**Pseudomonas aeruginosa oprQ Putative outer membrane porin, OprD family**

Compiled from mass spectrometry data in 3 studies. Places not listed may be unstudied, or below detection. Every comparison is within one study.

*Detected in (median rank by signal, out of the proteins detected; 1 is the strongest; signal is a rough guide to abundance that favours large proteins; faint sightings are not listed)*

pellicle biofilm: no. 90 of 1800 (1 study)

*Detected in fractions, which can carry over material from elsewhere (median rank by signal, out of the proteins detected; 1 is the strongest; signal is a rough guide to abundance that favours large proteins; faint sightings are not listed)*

cultured cells, polyphosphate granule-enriched pellet: no. 170 of 720 (1 study)

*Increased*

nutrient-replete growth vs 48 h nitrogen starvation, in Pseudomonas aeruginosa UCBPP-PA14 cells in MOPS minimal medium: 2.6× (n=4)